== Uncharacterized protein LOC100037380 (zgc:163098), Danio rerio ==

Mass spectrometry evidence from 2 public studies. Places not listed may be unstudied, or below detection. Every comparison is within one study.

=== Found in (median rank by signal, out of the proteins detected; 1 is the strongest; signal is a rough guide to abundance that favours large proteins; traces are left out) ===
- embryo; #1900 of 7700 (1 study)
- PAC2 cells; #4100 of 6400 (1 study)

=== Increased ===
- zebrafish PAC2 embryonic cell line cultured cells; day 28 (late stationary phase) vs day 4 (early exponential phase): 1.5× (n=3)